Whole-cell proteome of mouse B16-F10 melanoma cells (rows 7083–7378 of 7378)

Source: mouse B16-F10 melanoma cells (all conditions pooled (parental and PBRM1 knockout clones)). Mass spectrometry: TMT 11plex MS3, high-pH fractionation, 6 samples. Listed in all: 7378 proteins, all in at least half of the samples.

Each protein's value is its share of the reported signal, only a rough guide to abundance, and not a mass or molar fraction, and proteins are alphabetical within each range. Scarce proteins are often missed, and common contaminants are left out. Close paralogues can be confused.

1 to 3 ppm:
- Abca1 – Phospholipid-transporting ATPase ABCA1
- Abca5 – Cholesterol transporter ABCA5
- Abca7 – ATP-binding cassette sub-family A member 7
- Abcb1a – ATP-dependent translocase ABCB1
- Abhd5 – 1-acylglycerol-3-phosphate O-acyltransferase ABHD5
- Acta1 – Actin, alpha skeletal muscle
- Adam15 – Disintegrin and metalloproteinase domain-containing protein 15
- Adam19 – Disintegrin and metalloproteinase domain-containing protein 19
- Adck2 – Uncharacterized aarF domain-containing protein kinase 2
- Adck5 – Uncharacterized aarF domain-containing protein kinase 5
- Adissp – Adipose-secreted signaling protein
- Amotl1 – Angiomotin-like protein 1
- Antxr1 – Anthrax toxin receptor 1
- Ap1s2 – AP-1 complex subunit sigma-2
- Ap3b2 – AP-3 complex subunit beta-2
- Arap2 – Arf-GAP with Rho-GAP domain, ANK repeat and PH domain-containing protein 2
- Arel1 – Apoptosis-resistant E3 ubiquitin protein ligase 1
- Armc5 – Armadillo repeat-containing protein 5
- Aste1 – Single-strand DNA endonuclease ASTE1
- Atg14 – Beclin 1-associated autophagy-related key regulator
- Bbs9 – Protein PTHB1
- Bcl2l11 – Bcl-2-like protein 11
- Bcl2l2 – Bcl-2-like protein 2
- Bst2 – Bone marrow stromal antigen 2
- Btg3 – Protein BTG3
- Cblb – E3 ubiquitin-protein ligase CBL-B
- Ccdc71 – Coiled-coil domain-containing protein 71
- Cdc6 – Cell division control protein 6 homolog
- Cdh4 – Cadherin-4
- Cdk15 – Cyclin-dependent kinase 15
- Cdyl2 – Chromodomain Y-like protein 2
- Cep164 – Centrosomal protein of 164 kDa
- Cep89 – Centrosomal protein of 89 kDa
- Cgrrf1 – Cell growth regulator with RING finger domain protein 1
- Clcn4 – H(+)/Cl(-) exchange transporter 4
- Cnep1r1 – Nuclear envelope phosphatase-regulatory subunit 1
- Cnksr2 – Connector enhancer of kinase suppressor of ras 2
- Col16a1 – Collagen alpha-1(XVI) chain
- Cradd – Death domain-containing protein CRADD
- Cript – Cysteine-rich PDZ-binding protein
- Cuedc1 – CUE domain-containing protein 1
- Dcaf11 – DDB1- and CUL4-associated factor 11
- Dgkh – Diacylglycerol kinase eta
- Disp1 – Protein dispatched homolog 1
- Dlg2 – Disks large homolog 2
- Dnajc28 – DnaJ homolog subfamily C member 28
- Dnajc30 – DnaJ homolog subfamily C member 30, mitochondrial
- Dnm3 – Dynamin-3
- Dpysl5 – Dihydropyrimidinase-related protein 5
- Dusp28 – Dual specificity phosphatase 28
- Dvl1 – Segment polarity protein dishevelled homolog DVL-1
- Dvl3 – Segment polarity protein dishevelled homolog DVL-3
- Eif1a – Eukaryotic translation initiation factor 1A
- Epb41l4b – Band 4.1-like protein 4B
- Erc2 – ERC protein 2
- Etv3 – ETS translocation variant 3
- Eva1b – Protein eva-1 homolog B
- Ezh1 – Histone-lysine N-methyltransferase EZH1
- Fam110a – Protein FAM110A
- Fam171a2 – Protein FAM171A2
- Fbxo10 – F-box only protein 10
- Fbxo9 – F-box only protein 9
- Fem1c – Protein fem-1 homolog C
- Foxn3 – Forkhead box protein N3
- Foxo1 – Forkhead box protein O1
- Foxr2 – Forkhead box protein R2
- Frk – Tyrosine-protein kinase FRK
- Frs2 – Fibroblast growth factor receptor substrate 2
- Fzd6 – Frizzled-6
- Gmip – GEM-interacting protein
- Gpbp1l1 – Vasculin-like protein 1
- Gpr137b – Integral membrane protein GPR137B
- Grpel2 – GrpE protein homolog 2, mitochondrial
- Gstm4 – Glutathione S-transferase Mu 4
- H1-5 – Histone H1.5
- Hck – Tyrosine-protein kinase HCK
- Helz2 – 3'-5' exoribonuclease HELZ2
- Hps1 – BLOC-3 complex member HPS1
- Hras – GTPase HRas
- Hrob – Homologous recombination OB-fold protein
- Hspb2 – Heat shock protein beta-2
- Ice1 – Little elongation complex subunit 1
- Ifit2 – Interferon-induced protein with tetratricopeptide repeats 2
- Il17ra – Interleukin-17 receptor A
- Ilrun – Protein ILRUN
- Ipp – Actin-binding protein IPP
- Irgm1 – Immunity-related GTPase family M protein 1
- Itpripl2 – Inositol 1,4,5-trisphosphate receptor-interacting protein-like 2
- Jade3 – Protein Jade-3
- Jarid2 – Protein Jumonji
- Jmjd7 – Bifunctional peptidase and (3S)-lysyl hydroxylase Jmjd7
- Katnip – Katanin-interacting protein
- Kdm4b – Lysine-specific demethylase 4B
- Klf3 – Krueppel-like factor 3
- Klf4 – Krueppel-like factor 4
- Kmt2e – Inactive histone-lysine N-methyltransferase 2E
- Lama5 – Laminin subunit alpha-5
- Lmo4 – LIM domain transcription factor LMO4
- Lpcat4 – Lysophospholipid acyltransferase LPCAT4
- Lpin1 – Phosphatidate phosphatase LPIN1
- Lrp5 – Low-density lipoprotein receptor-related protein 5
- Lrrc42 – Leucine-rich repeat-containing protein 42
- Lyrm1 – LYR motif-containing protein 1
- Mageh1 – Melanoma-associated antigen H1
- Mast4 – Microtubule-associated serine/threonine-protein kinase 4
- Mb21d2 – Nucleotidyltransferase MB21D2
- Mbip – MAP3K12-binding inhibitory protein 1
- Mbnl1 – Muscleblind-like protein 1
- Mex3c – RNA-binding E3 ubiquitin-protein ligase MEX3C
- Mid2 – Probable E3 ubiquitin-protein ligase MID2
- Mtcl1 – Microtubule cross-linking factor 1
- Myh1 – Myosin-1
- Myorg – Myogenesis-regulating glycosidase
- Nagpa – N-acetylglucosamine-1-phosphodiester alpha-N-acetylglucosaminidase
- Nfkbib – NF-kappa-B inhibitor beta
- Nr4a3 – Nuclear receptor subfamily 4 group A member 3
- Nudt18 – 8-oxo-dGDP phosphatase NUDT18
- P3h3 – Prolyl 3-hydroxylase 3
- Pag1 – Phosphoprotein associated with glycosphingolipid-enriched microdomains 1
- Pank1 – Pantothenate kinase 1
- Pbx2 – Pre-B-cell leukemia transcription factor 2
- Pear1 – Platelet endothelial aggregation receptor 1
- Pex16 – Peroxisomal membrane protein PEX16
- Pgam2 – Phosphoglycerate mutase 2
- Pgghg – Protein-glucosylgalactosylhydroxylysine glucosidase
- Pgm2l1 – Glucose 1,6-bisphosphate synthase
- Pgpep1 – Pyroglutamyl-peptidase 1
- Phf12 – PHD finger protein 12
- Phf20 – PHD finger protein 20
- Phkg2 – Phosphorylase b kinase gamma catalytic chain, liver/testis isoform
- Pigx – GPI alpha-1,4-mannosyltransferase I, stabilizing subunit
- Pja1 – E3 ubiquitin-protein ligase Praja-1
- Pknox2 – Homeobox protein PKNOX2
- Plpp2 – Phospholipid phosphatase 2
- Plxnc1 – Plexin-C1
- Polr3k – DNA-directed RNA polymerase III subunit RPC10
- Ppfia3 – Liprin-alpha-3
- Ppm1k – Protein phosphatase Mn(2+)-dependent 1K
- Ppp1r3f – Protein phosphatase 1 regulatory subunit 3F
- Ppp2r5b – Serine/threonine-protein phosphatase 2A 56 kDa regulatory subunit beta isoform
- Prdm10 – PR domain zinc finger protein 10
- Prkd3 – Serine/threonine-protein kinase D3
- Ptp4a3 – Protein tyrosine phosphatase type IVA 3
- Ptpn4 – Tyrosine-protein phosphatase non-receptor type 4
- Pycr1 – Pyrroline-5-carboxylate reductase 1, mitochondrial
- Pygm – Glycogen phosphorylase, muscle form
- Q0VG49 – Uncharacterized protein C15orf61 homolog
- R3hdm4 – R3H domain-containing protein 4
- Rab29 – Ras-related protein Rab-7L1
- Rbl2 – Retinoblastoma-like protein 2
- Rbm4b – RNA-binding protein 4B
- Rims2 – Regulating synaptic membrane exocytosis protein 2
- Rnf141 – RING finger protein 141
- Rnf169 – E3 ubiquitin-protein ligase RNF169
- Rnf170 – E3 ubiquitin-protein ligase RNF170
- Rnf41 – E3 ubiquitin-protein ligase NRDP1
- Rnf6 – E3 ubiquitin-protein ligase RNF6
- Rpp21 – Ribonuclease P protein subunit p21
- Rtn2 – Reticulon-2
- Sac3d1 – SAC3 domain-containing protein 1
- Sclt1 – Sodium channel and clathrin linker 1
- Scoc – Short coiled-coil protein
- Sdsl – Serine dehydratase-like
- Sema3b – Semaphorin-3B
- Sema3c – Semaphorin-3C
- Sema4d – Semaphorin-4D
- Sema6a – Semaphorin-6A
- Setd1b – Histone-lysine N-methyltransferase SETD1B
- Setd5 – Histone-lysine N-methyltransferase SETD5
- Sgcb – Beta-sarcoglycan
- Sgip1 – SH3-containing GRB2-like protein 3-interacting protein 1
- Sirt4 – NAD-dependent protein lipoamidase sirtuin-4, mitochondrial
- Slc19a2 – Thiamine transporter 1
- Slc1a3 – Excitatory amino acid transporter 1
- Slc2a4 – Solute carrier family 2, facilitated glucose transporter member 4
- Slc35e1 – Solute carrier family 35 member E1
- Slc38a9 – Neutral amino acid transporter 9
- Slc52a2 – Solute carrier family 52, riboflavin transporter, member 2
- Slc7a11 – Cystine/glutamate transporter
- Slc9a9 – Sodium/hydrogen exchanger 9
- Snapc1 – snRNA-activating protein complex subunit 1
- Sncg – Gamma-synuclein
- Snrnp48 – U11/U12 small nuclear ribonucleoprotein 48 kDa protein
- Sp4 – Transcription factor Sp4
- Spring1 – SREBP regulating gene protein
- Spry2 – Protein sprouty homolog 2
- Srgap1 – SLIT-ROBO Rho GTPase-activating protein 1
- Ss18l2 – SS18-like protein 2
- Ssx2ip – Afadin- and alpha-actinin-binding protein
- Steap1 – STEAP1 protein
- Stil – SCL-interrupting locus protein homolog
- Stx11 – Syntaxin-11
- Sugp2 – SURP and G-patch domain-containing protein 2
- Supt7l – STAGA complex 65 subunit gamma
- Tapbpl – Tapasin-related protein
- Tbc1d14 – TBC1 domain family member 14
- TCAIM – T-cell activation inhibitor, mitochondrial
- Tcf7l1 – Transcription factor 7-like 1
- Tead3 – Transcriptional enhancer factor TEF-5
- Tenm1 – Teneurin-1
- Tent4a – Terminal nucleotidyltransferase 4A
- Tet2 – Methylcytosine dioxygenase TET2
- Tgfbr1 – TGF-beta receptor type-1
- Thnsl2 – Threonine synthase-like 2
- Ticam1 – TIR domain-containing adapter molecule 1
- Tle1 – Transducin-like enhancer protein 1
- Tmcc3 – Transmembrane and coiled-coil domain protein 3
- Tmem120a – Transmembrane protein 120A
- Tmem132a – Transmembrane protein 132A
- Tmem51 – Transmembrane protein 51
- Tmem67 – Meckelin
- Tmub1 – Transmembrane and ubiquitin-like domain-containing protein 1
- Tnik – Traf2 and NCK-interacting protein kinase
- Togaram1 – TOG array regulator of axonemal microtubules protein 1
- Tomm40l – Mitochondrial import receptor subunit TOM40B
- Traf3ip2 – E3 ubiquitin ligase TRAF3IP2
- Trim13 – E3 ubiquitin-protein ligase TRIM13
- Trim2 – Tripartite motif-containing protein 2
- Tsc22d3 – TSC22 domain family protein 3
- Ttc38 – Tetratricopeptide repeat protein 38
- Ttll5 – Tubulin polyglutamylase TTLL5
- Vill – Villin-like protein
- Wdr54 – WD repeat-containing protein 54
- Wwp1 – NEDD4-like E3 ubiquitin-protein ligase WWP1
- Xirp2 – Xin actin-binding repeat-containing protein 2
- Xkr5 – XK-related protein 5
- Zbed3 – Zinc finger BED domain-containing protein 3
- Zdhhc8 – Palmitoyltransferase ZDHHC8
- Zfp1 – Zinc finger protein 1
- Zkscan3 – Zinc finger protein with KRAB and SCAN domains 3
- Zmym5 – Zinc finger MYM-type protein 5
- Zmynd19 – Zinc finger MYND domain-containing protein 19
- Znf143 – Zinc finger protein 143
- Znf276 – Zinc finger protein 276
- Znf316 – Zinc finger protein 316
- Znf414 – Zinc finger protein 414
- Znf496 – Zinc finger protein 496

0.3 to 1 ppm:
- Adcy6 – Adenylate cyclase type 6
- Adipor1 – Adiponectin receptor protein 1
- Afap1l1 – Actin filament-associated protein 1-like 1
- Amn1 – Protein AMN1 homolog
- Atf6b – Cyclic AMP-dependent transcription factor ATF-6 beta
- Atp6v1b1 – V-type proton ATPase subunit B, kidney isoform
- Cdc7 – Cell division cycle 7-related protein kinase
- Cenpn – Centromere protein N
- Cep120 – Centrosomal protein of 120 kDa
- Cfap97 – Cilia- and flagella-associated protein 97
- Cyth1 – Cytohesin-1
- Dcun1d3 – DCN1-like protein 3
- E2f3 – Transcription factor E2F3
- Elk1 – ETS domain-containing protein Elk-1
- Faah – Fatty-acid amide hydrolase 1
- Fam184b – Protein FAM184B
- Fam241b – Protein FAM241B
- Foxo4 – Forkhead box protein O4
- Irak1 – Interleukin-1 receptor-associated kinase 1
- Kctd2 – BTB/POZ domain-containing protein KCTD2
- Khnyn – Protein KHNYN
- Kiaa0753 – Protein moonraker
- Klhl12 – Kelch-like protein 12
- Klhl2 – Kelch-like protein 2
- Llgl2 – LLGL scribble cell polarity complex component 2
- Lnx2 – Ligand of Numb protein X 2
- Lrp8 – Low-density lipoprotein receptor-related protein 8
- Mcm8 – DNA helicase MCM8
- Mlxip – MLX-interacting protein
- Mpg – DNA-3-methyladenine glycosylase
- Msantd4 – Myb/SANT-like DNA-binding domain-containing protein 4
- Msl3 – MSL complex subunit 3
- Mterf1a – Transcription termination factor 1a, mitochondrial
- Mybpc3 – Myosin-binding protein C, cardiac-type
- Nek8 – Serine/threonine-protein kinase Nek8
- Nova1 – RNA-binding protein Nova-1
- Patj – InaD-like protein
- Pbxip1 – Pre-B-cell leukemia transcription factor-interacting protein 1
- Ppm1m – Protein phosphatase 1M
- Pygl – Glycogen phosphorylase, liver form
- R3hdm2 – R3H domain-containing protein 2
- Rab17 – Ras-related protein Rab-17
- Rab30 – Ras-related protein Rab-30
- Rragd – Ras-related GTP-binding protein D
- Serf1 – Small EDRK-rich factor 1
- Slc35f5 – Solute carrier family 35 member F5
- Synj2 – Synaptojanin-2
- Taf9b – Transcription initiation factor TFIID subunit 9B
- Tbc1d12 – TBC1 domain family member 12
- Tgfb3 – Transforming growth factor beta-3 proprotein
- Trerf1 – Transcriptional-regulating factor 1
- Tubg2 – Tubulin gamma-2 chain
- Txnrd2 – Thioredoxin reductase 2, mitochondrial
- Whamm – WASP homolog-associated protein with actin, membranes and microtubules
- Wnk4 – Serine/threonine-protein kinase WNK4
- Zfand2b – AN1-type zinc finger protein 2B
- Zgrf1 – 5'-3' DNA helicase ZGRF1
- Znf319 – Zinc finger protein 319
- Znf654 – Zinc finger protein 654